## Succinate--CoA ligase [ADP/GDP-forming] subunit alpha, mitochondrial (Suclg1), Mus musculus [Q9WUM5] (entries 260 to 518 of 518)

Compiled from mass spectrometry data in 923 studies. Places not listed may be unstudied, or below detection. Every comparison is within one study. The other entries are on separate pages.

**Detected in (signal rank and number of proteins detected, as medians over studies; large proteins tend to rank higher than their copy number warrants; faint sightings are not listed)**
lymph node T cells — no. 1300 of 7000 (1 study)
tendon — no. 850 of 3000 (2 studies, 300 to 1400)
retinal progenitor cells — no. 1100 of 4700 (1 study)
naive CD4+ T cells — no. 750 of 2300 (2 studies, 640 to 860)
late 2-cell embryo — no. 1100 of 5200 (2 studies, 1100 to 1200)
suprachiasmatic nucleus — no. 610 of 1500 (1 study)
lung fibroblasts — no. 1400 of 7100 (1 study)
back skin dermis — no. 700 of 1900 (1 study)
bone marrow-derived dendritic cells — no. 860 of 2900 (2 studies, 350 to 1400)
head — no. 1200 of 5800 (1 study)
skin — no. 820 of 2600 (3 studies, 640 to 960)
embryo — no. 1200 of 5400 (2 studies, 1100 to 1300)
small mesenteric artery — no. 540 of 1100 (1 study)
calvaria — no. 1100 of 4600 (1 study)
bone marrow pro/pre-B cells — no. 1100 of 4200 (1 study)
fetal liver HSPCs — no. 1000 of 3800 (1 study)
MutuDC cells — no. 1300 of 6400 (1 study)
late 1-cell embryo — no. 1200 of 5200 (2 studies, 1100 to 1300)
granulosa cells — no. 950 of 3200 (1 study)
MII oocytes — no. 1200 of 5200 (3 studies, 1200 to 1400)
CT26 cells — no. 780 of 2100 (1 study)
CGR8 cells — no. 1300 of 6000 (1 study)
leukemia stem cells — no. 1300 of 6100 (2 studies, 560 to 2100)
hippocampal slice culture — no. 720 of 1800 (1 study)
ileum (Mus musculus with Schistosoma mansoni) — no. 560 of 1100 (1 study)
paw skin — no. 1400 of 6900 (2 studies, 920 to 2000)
γδT17 cells — no. 1300 of 6100 (1 study)
lung tumor-derived cells — no. 750 of 1800 (1 study)
pre-B cells — no. 960 of 3000 (2 studies, 670 to 1300)
TtT/GF cells — no. 780 of 2000 (1 study)
NIH-3T3 cells — no. 1200 of 4900 (7 studies, 410 to 2000)
MPC3 cells — no. 890 of 2500 (1 study)
Renca cells — no. 540 of 920 (1 study)
cecal submucosal edema — no. 830 of 2100 (1 study)
heart endothelial cells — no. 530 of 820 (1 study)
small intestine — no. 1500 of 6000 (2 studies, 490 to 2400)
cochlea — no. 680 of 1300 (1 study)
4-cell embryo — no. 1200 of 3600 (2 studies, 1100 to 1200)
CLU177 cells — no. 1200 of 4100 (1 study)
Th2 cells — no. 1700 of 7200 (2 studies, 960 to 2400)
blood myeloid cells — no. 1500 of 6000 (1 study)
cortical astrocytes — no. 1600 of 6500 (1 study)
liver sinusoidal endothelial cells — no. 1600 of 6500 (1 study)
Hoxb8 progenitor cells — no. 1400 of 4800 (1 study)
forebrain excitatory neurons — no. 1400 of 4700 (1 study)
bone marrow neutrophils — no. 1300 of 4000 (3 studies, 1100 to 2400)
NSC-34 cells — no. 1600 of 6300 (1 study)
Pfa1 cells — no. 1300 of 4100 (1 study)
renal proximal tubule cells — no. 950 of 2000 (1 study)
embryonic cerebral cortex — no. 1700 of 6200 (2 studies, 1500 to 1800)
alveolar macrophages — no. 1300 of 4000 (1 study)
forepaw — no. 1300 of 3500 (1 study)
gonadal white adipose tissue — no. 700 of 1000 (1 study)
cortical neurons (Mus musculus with West Nile virus) — no. 1500 of 4800 (1 study)
Th17 cells — no. 1500 of 4600 (2 studies, 1200 to 1800)
reticulocytes — no. 990 of 1900 (1 study)
synovial fluid cells — no. 1300 of 3100 (1 study)
morula — no. 1100 of 2400 (4 studies, 940 to 1200)
pancreatic ductal adenocarcinoma xenograft (Homo sapiens with Mus musculus) — no. 1200 of 2800 (1 study)
oocytes — no. 1400 of 3600 (4 studies, 300 to 1700)
kidney abscess (Mus musculus with Staphylococcus aureus) — no. 1000 of 2100 (1 study)
1-cell embryo — no. 1000 of 2000 (2 studies, 1000 to 1100)
8-cell embryo — no. 1100 of 2400 (3 studies, 820 to 1200)
liver endothelial cells — no. 1500 of 4100 (1 study)
pericytes — no. 1700 of 5000 (1 study)
full-grown oocytes — no. 1100 of 2200 (1 study)
pancreatic cancer organoids — no. 1800 of 5100 (1 study)
dorsal root ganglion macrophages — no. 1100 of 1900 (1 study)
abscess interface (Mus musculus with Staphylococcus aureus) — no. 1200 of 2200 (1 study)
urine — no. 1200 of 2000 (1 study)
lung adenocarcinoma cells — no. 1900 of 5500 (1 study)
2-cell embryo — no. 1200 of 2200 (1 study)
muscle satellite cells — no. 1400 of 2700 (1 study)
lung neutrophils — no. 1700 of 4000 (2 studies, 1100 to 2300)
saliva — no. 1400 of 2700 (1 study)
Hoxb8-derived neutrophils — no. 1800 of 3900 (1 study)
neocortex — no. 2200 of 5100 (1 study)
tail tendon — no. 1600 of 2300 (1 study)
MH22a cells — no. 2700 of 6300 (1 study)
mast cells — no. 3000 of 6600 (1 study)
mammary xenograft tumor (Homo sapiens with Mus musculus) — no. 3800 of 8100 (1 study)
mini-oocytes — no. 3600 of 6000 (1 study)

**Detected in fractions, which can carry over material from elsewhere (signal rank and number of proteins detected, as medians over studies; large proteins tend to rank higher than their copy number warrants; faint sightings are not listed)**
kidney, nuclear extract — no. 47 of 7200 (1 study)
liver, nuclear extract — no. 70 of 6500 (1 study)
heart, decellularized extracellular matrix — no. 56 of 2600 (1 study)
kidney, mitochondria — no. 48 of 1100 (2 studies, 34 to 63)
brown adipose tissue, mitochondria — no. 56 of 1100 (7 studies, 27 to 81)
bone marrow, membranes — no. 170 of 8500 (1 study)
brown adipocytes, mitochondria — no. 110 of 3200 (1 study)
liver, mitochondria — no. 80 of 1600 (9 studies, middle half 64 to 110)
heart left ventricle, soluble fraction — no. 130 of 3800 (1 study)
brain and spinal cord, myelin — no. 160 of 4400 (1 study)
heart, mitochondria — no. 72 of 890 (15 studies, middle half 56 to 140)
skeletal muscle, soluble fraction — no. 150 of 3100 (1 study)
cerebral cortex, synaptosomes — no. 220 of 6400 (2 studies, 210 to 220)
kidney tubular epithelial cells, mitochondria — no. 100 of 1400 (1 study)
hippocampus, synaptic membranes — no. 150 of 2900 (1 study)
liver, cytoplasm — no. 230 of 6600 (1 study)
striatum, synaptic mitochondria — no. 94 of 1000 (1 study)
cerebellum, synaptic membranes — no. 160 of 3000 (1 study)
brain, mitochondria — no. 150 of 2400 (3 studies, 120 to 170)
prefrontal cortex, synaptic membranes — no. 170 of 3100 (1 study)
heart, membranes — no. 190 of 3800 (2 studies, 160 to 220)
skeletal muscle, mitochondria — no. 58 of 340 (3 studies, 48 to 61)
liver, membranes — no. 200 of 3500 (1 study)
mesothelial cells, membranes — no. 270 of 6000 (1 study)
hippocampus, synaptosomes — no. 240 of 3900 (6 studies, 170 to 480)
lung, nuclear extract — no. 330 of 7400 (1 study)
hippocampus, P2 membrane fraction — no. 220 of 2900 (1 study)
striatum, synaptosomes — no. 380 of 7800 (1 study)
synaptosomes — no. 210 of 2300 (2 studies, 180 to 240)
inferior colliculus, synaptosome-enriched P2 fraction — no. 300 of 4700 (1 study)
brain, mitochondrial-derived vesicles — no. 79 of 330 (1 study)
gastrocnemius muscle, soluble fraction — no. 290 of 4300 (1 study)
hepatic stellate cells, membranes — no. 270 of 3900 (1 study)
retina photoreceptor segments, photoreceptor segments — no. 250 of 3000 (1 study)
liver, extracellular matrix — no. 240 of 2800 (1 study)
brain, synaptic vesicles — no. 280 of 3100 (1 study)
kidney, extracted fraction — no. 240 of 2300 (1 study)
brain microvessels, microvascular fragments — no. 500 of 9100 (1 study)
Engelbreth-Holm-Swarm sarcoma, extracellular matrix — no. 220 of 1600 (1 study)
retina, membranes — no. 360 of 4200 (1 study)
primary hepatocytes, insoluble fraction — no. 270 of 2200 (1 study)
frontal cortex, synaptosomes — no. 330 of 3000 (1 study)
brain, synaptosomes — no. 260 of 1800 (1 study)
hippocampus, autophagic vesicles — no. 260 of 1800 (1 study)
GT1-7 cells, mitochondria — no. 370 of 3400 (1 study)
skeletal muscle, cytosol — no. 240 of 1500 (1 study)
cortical neuron soma, soma — no. 490 of 5800 (1 study)
striatum, synaptic membranes — no. 340 of 2700 (2 studies, 300 to 390)
RAW264.7 cells, phagosomes — no. 360 of 2800 (1 study)
brain, membranes — no. 460 of 3700 (4 studies, 250 to 800)
hippocampus, FACS-sorted mossy fiber synaptosomes — no. 370 of 2400 (1 study)
brain, myelin — no. 320 of 1600 (1 study)
embryonic fibroblasts, membranes — no. 480 of 3700 (1 study)
small intestinal epithelial cells, membranes — no. 630 of 6400 (1 study)
cortical neuron neurites, neurites — no. 540 of 4500 (1 study)
skeletal muscle, insoluble fraction — no. 340 of 1800 (1 study)
hippocampus, soluble fraction — no. 320 of 1500 (1 study)
cerebral cortex, synaptoneurosomes — no. 650 of 5500 (2 studies, 210 to 1100)
GT1-7 cells, light organelle pellet — no. 530 of 3500 (1 study)
cerebellar neurons, axons — no. 310 of 1100 (1 study)
intestinal organoids, mitochondria — no. 480 of 2700 (1 study)
cerebral cortex, synaptic membranes — no. 320 of 1100 (1 study)
spinal cord, insoluble fraction — no. 590 of 3800 (1 study)
hippocampus, cytosol — no. 850 of 7800 (1 study)
skeletal muscle, myofibrillar fraction — no. 320 of 1100 (1 study)
stem cells, chromatin — no. 650 of 4300 (1 study)
brain, synaptoneurosomes — no. 700 of 4300 (1 study)
iKras PDAC cells, OOPS organic phase — no. 610 of 2800 (1 study)
cerebral cortex, cytosol — no. 1100 of 8200 (1 study)
brain, nucleus — no. 650 of 3100 (1 study)
pancreas, soluble fraction — no. 760 of 4000 (1 study)
lung, soluble fraction — no. 550 of 1900 (1 study)
primary myoblasts, cytoplasm — no. 860 of 3800 (1 study)
tail tendon, soluble fraction — no. 720 of 2600 (1 study)
C2C12 cells, cytoplasm — no. 1200 of 6900 (1 study)
embryonic stem cells, cytosol — no. 840 of 3300 (1 study)
striatum synaptosomes, synaptosomes — no. 740 of 2500 (1 study)
retina outer nuclear layer, outer nuclear layer — no. 820 of 3200 (1 study)
gonadal white adipocytes, culture medium — no. 1200 of 6900 (1 study)
liver, nucleus — no. 820 of 2800 (1 study)

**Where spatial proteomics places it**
mitochondrion — cortical neurons, primary neurons, kidney, liver, tibialis anterior muscle, E14TG2a cells, RAW264.7 cells

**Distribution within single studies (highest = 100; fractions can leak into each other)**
right ventricle 100, left ventricle 73, right atrium 22, left atrium 21
podocytes 100, mesangial cells 71, glomerular endothelial cells 44
kidney 100, lung 50, spleen 8, thymus 6
skeletal muscle 100, muscle-tendon junction 75, tendon 20
microglia 100, BV-2 cells 82, cultured microglia 37
kidney 100, liver 73, brain 44
heart 100, skeletal muscle 54, brain 35, liver 26, down to small intestine 3
dorsal spinal cord 100, dorsal root ganglion 35, paw skin 27, sciatic nerve 26
fractions of 4T1 cells: blebbisomes 100, motile vesicles 34, 2800 g pellet 23, large extracellular vesicles 12, down to small extracellular vesicles 1

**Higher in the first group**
blastocyst vs full-grown oocyte — blastocysts from C57BL/6J female x PWK/PhJ male mice, cultured in vitro from 8-cell embryos vs full-grown oocytes of C57BL/6J female mice — 4.4-fold (n=2)
4 weeks vs 1 week of age — brain of C57BL/6J mice — 3.2-fold (n=9)
12 weeks high-fat diet vs chow diet, in wild type — brown adipose tissue of mice — 1.9-fold (n=4)
Cstb knockout vs wild type — cerebellar synaptosomes of postnatal day 14 mice — 2.8-fold (n=5)
Beng50 vs untreated, wild-type cells — cultured mouse cells with wild-type ZNG1 — 1.5-fold (n=4)
CYLD-deficient vs wild-type, day 3 of reprogramming — mouse embryonic fibroblasts and early iPSC colonies during reprogramming with Yamanaka factors — 1.8-fold (n=3)
CYLD-deficient vs wild-type, day 4 of reprogramming — mouse embryonic fibroblasts and early iPSC colonies during reprogramming with Yamanaka factors — 1.7-fold (n=3)
Lonp1 siRNA knockdown (48 h) vs non-targeting siRNA — immortalized mouse embryonic fibroblasts — 1.5-fold (n=3)
wild-type LSD1 rescue vs Lsd1 knockout — mouse CCE embryonic stem cells — 1.4-fold (n=4)
Foxn1 overexpression vs GFP control, both in hypoxia — cultured mouse keratinocytes co-cultured with dermal fibroblasts — 1.6-fold
4 weeks vs 1 week of age — kidney of C57BL/6J mice — 3-fold (n=10)
IMT vs vehicle, both on a chow diet — liver tissue of adult male C57BL/6N mice on a chow diet — 1.5-fold (n=3)
IMT vs vehicle, both on a high-fat diet — liver tissue of adult male C57BL/6N mice on a high-fat diet — 1.7-fold (n=3)
HCC recurrence vs no recurrence — distant normal liver tissue of mice with hepatocellular carcinoma — 2.1-fold (n=7)
24 h 2D culture of primary hepatocytes vs whole liver — primary hepatocytes isolated from liver of adult male C57BL/6NTac mice and 2D-cultured vs liver of adult male C57BL/6NTac mice — 1.8-fold (n=8)
cold (5 °C) vs thermoneutral (30 °C), 3 weeks — subcutaneous white adipose tissue of male C57BL/6J mice — 5.2-fold (n=5)

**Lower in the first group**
Lactobacillus reuteri lysate vs untreated, day 8 of differentiation — 3T3-L1 adipocytes differentiated in culture — 1.9-fold (n=4)
activated vs naive — primary B cells from mouse lymph nodes — 2.2-fold (n=3)
anti-IgM (40 h) vs naive — B cells purified from lymph nodes of adult C57BL/6 mice — 1.5-fold (n=3)
anti-IgM + anti-CD40 (40 h) vs naive — B cells purified from lymph nodes of adult C57BL/6 mice — 1.5-fold (n=3)
anti-IgM + anti-CD40 + IL-4 (40 h) vs naive — B cells purified from lymph nodes of adult C57BL/6 mice — 1.6-fold (n=3)
Cct8 knockout vs wild type, resting — naive CD4 T cells sorted from lymph nodes of mice — 2.5-fold (n=3)
CD3/CD28 stimulation for 48 h vs not stimulated, Foxk1 knockout — CD8+ T cells from wild-type mice — 2.1-fold (n=4)
wild-type C. rodentium-attached cells (6 dpi) vs uninfected — EpCAM+ colonic epithelial cells sorted from distal colon of C57BL/6 mice — 1.7-fold (n=3)
CRM12 C. rodentium-attached cells (6 dpi) vs uninfected — EpCAM+ colonic epithelial cells sorted from distal colon of C57BL/6 mice — 1.4-fold (n=3)
Usp30 knockout vs wild type, IL-2 maintained — in vitro activated cytotoxic T lymphocytes from mouse, maintained in IL-2 — 4.8-fold (n=4)
Usp30 knockout vs wild type, both restimulated with anti-CD3 for 4.5 h — in vitro activated cytotoxic T lymphocytes from mouse, maintained in IL-2 — 4.2-fold (n=4)
Usp30 knockout vs wild type, both restimulated with anti-CD3 for 4.5 h plus cycloheximide — in vitro activated cytotoxic T lymphocytes from mouse, maintained in IL-2 — 5.3-fold (n=4)
serum/LIF steady state vs 2iL ground state — mouse E14Tg2a embryonic stem cells — 1.8-fold (n=3)
Lsd1 knockout vs wild type — mouse CCE embryonic stem cells — 1.4-fold (n=4)
4 weeks high-fat diet then 4 weeks chow vs 8 weeks regular chow — epididymal visceral white adipose tissue of mice — 1.7-fold (n=5)
48 h vs 0 h — mouse embryonic stem cell-derived gastruloids — 1.6-fold (n=3)
heterozygous Chchd10 mutant knock-in vs wild type — heart tissue of mice — 1.6-fold (n=4)
Mterf4 knockout vs control — Percoll-purified mitochondria from hearts of mice — 1.5-fold (n=4)
AAV wild-type Rbm20 vs PBS, in wild-type mice — hearts of mice — 1.3-fold (n=4)
Pam3CSK4 priming then transfected Kdo2-lipid A vs untreated — immortalized bone-marrow-derived macrophages from mice — 1.6-fold (n=3)
Pam3CSK4 priming then transfected lipid IVa vs untreated — immortalized bone-marrow-derived macrophages from mice — 2.3-fold (n=3)
LPS (24 h) vs untreated — immortalized mouse macrophages (wild type) — 1.6-fold (n=3)
wild-type Citrobacter rodentium infection vs uninfected — intestinal epithelial cells isolated from the colon of mice — 1.4-fold (n=2)
unilateral ureteral obstruction vs sham operation — kidney of adult mice — 3.9-fold (n=5)
liver-specific Uox knockout vs control — kidney of mice with hepatocyte-specific Uox deletion and control mice — 1.6-fold (n=6)
postnatal day 30 vs postnatal day 1, wild type — whole lenses of postnatal day 30 C57BL/6J mice vs whole lenses of postnatal day 1 C57BL/6J mice — 1.4-fold (n=3)
MYC-driven hepatocellular carcinoma (MYC on) vs normal liver (MYC off) — liver of LAP-tTA/tetO-MYC mice — 3.3-fold (n=9)
hepatocyte Tsc1 knockout with RagA GTP vs wild type — livers of adult female mice after 24 h fasting — 1.5-fold (n=4)
postnatal day 5 vs day 2 — oocytes isolated from mouse ovaries — 2.2-fold (n=6)
IFN-γ activation vs resting — phagosomes isolated from RAW264.7 mouse macrophages — 2.3-fold (n=3)
Mycobacterium abscessus infection vs uninfected — microvesicles isolated from culture medium of mouse RAW 264.7 macrophages — 1.8-fold (n=3)
Pkp2 conditional knockout vs control — right ventricle of mice — 1.5-fold (n=5)
homozygous R349P desmin knock-in vs wild type, type IIa fibers — laser-microdissected type IIa fibers of soleus and tibialis anterior muscle from mice — 2.7-fold (n=3)
Tmem232 knockout vs wild type — sperm from the cauda epididymis of 8-week-old male mice — 1.7-fold (n=3)
activated (CD11a-positive) vs control (CD11a-negative) CD4+ T cells, in wild-type mice — flow-sorted splenic CD4+ T cells from Plasmodium chabaudi-infected mice at day 6 of infection — 1.6-fold (n=3)
activated (CD11a-positive) vs control (CD11a-negative) CD4+ T cells, in P2rx7 knockout mice — flow-sorted splenic CD4+ T cells from Plasmodium chabaudi-infected mice at day 6 of infection — 1.9-fold (n=3)
smooth muscle-specific LRP1 knockout vs wild type — superior mesenteric artery of 14-week-old mice — 2-fold (n=4)
Mov10l1 conditional knockout vs littermate control — testes of adult mice — 1.5-fold (n=5)

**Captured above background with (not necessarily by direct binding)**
Twinkle-K320E-APEX2 vs empty vector — APEX2 proximity-labelling streptavidin pull-downs from mouse C2C12 myoblasts — 3.6-fold (n=3)
ATG7(2) pull-down vs empty vector pull-down — anti-FLAG pull-downs from Atg7 knockout mouse embryonic fibroblasts — 5.1-fold (n=3)
EU-labelled vs no-EU control, 0 h of NANOG degradation — EU-RNA click-chemistry pull-downs from mouse embryonic stem cells — quantified only in EU 0 h (n=3)
HA-FLAG-CCNF pull-down vs HA-FLAG-TBC1D7 pull-down — anti-HA pull-downs from mouse N2a cells stably expressing HA-FLAG-tagged proteins — quantified only in CCNF bait (n=3)
SSBP1 antibody vs PABPC1 antibody — antibody-guided proximity-labeling pull-downs from mouse RAW264.7 macrophage cells — 3-fold (n=3)

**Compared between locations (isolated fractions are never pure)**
big EVs vs small EVs — Mus musculus 4T1 cells — quantified only in big EVs (n=3)
MoVes vs small EVs — extracellular vesicles from mouse 4T1 breast cancer cells — 84-fold higher (n=3)
MoVes vs large EVs — extracellular vesicles from mouse 4T1 breast cancer cells — 2.6-fold higher (n=3)
isolated brain endothelial cells vs full brain tissue — Mus musculus — 1.9-fold lower (n=4)
GFP-positive interneurons vs GFP-negative cells, both sham — Mus musculus — 1.9-fold lower (n=6)
dorsal spinal cord vs dorsal root ganglia — Mus musculus — 2.9-fold higher (n=6)
heart vs skeletal muscle — Mus musculus — 1.6-fold higher (n=4)
kidney vs brain — Mus musculus — 1.5-fold higher (n=2)
kidney vs brain — Mus musculus — 2.2-fold higher (n=2)
abscess vs cortex, 4 days post infection — Mus musculus — 2.7-fold lower (n=3)
left atrium vs left ventricle — heart tissue of mice — 3.4-fold lower (n=3)
lobule layer 8 vs lobule layer 1 — hepatocytes sorted by CD73 and E-cadherin from mouse liver — 1.9-fold higher (n=5)
liver vs brain — Mus musculus — 1.6-fold higher (n=2)
lung vs kidney — Mus musculus — 2.3-fold lower (n=3)
lung vs liver, ZT7 — Mus musculus nuclear extract — 4.4-fold lower (n=3)
lung vs liver, ZT10 — Mus musculus nuclear extract — 7.7-fold lower (n=3)
nucleus vs whole cell input — mouse neural stem cells — 1.7-fold lower (n=4)
podocytes vs endothelial cells — Mus musculus — 2.2-fold higher (n=5)
outer nuclear layer vs photoreceptor segments, in control mice — Mus musculus — 4.8-fold lower (n=6)
right atrium vs right ventricle — heart tissue of mice — 4.1-fold lower (n=3)
type IIx vs type I fibers — myosin-heavy-chain-immunolabeled, laser-microdissected skeletal muscle fibers from soleus and tibialis anterior of wild-type mice — 1.9-fold higher (n=13)
epithelial cell-enriched fraction vs whole jejunum tissue — Mus musculus — 1.8-fold higher (n=9)
TIS vs parental cell lysate — Mus musculus T-cell blasts — 13-fold lower (n=3)
TIS vs parental cell lysate — Mus musculus T-cell blasts — 56-fold lower (n=3)
exosomes vs parental cell lysate — Mus musculus T-cell blasts — quantified only in CD8 T cells (n=3)
tendon vs central muscle — soleus muscle of mice, dissected into parts — 4.9-fold lower (n=4)
tendon vs muscle-tendon junction — soleus muscle of mice, dissected into parts — 4-fold lower (n=4)
thymus vs spleen — Mus musculus — 1.6-fold lower (n=3)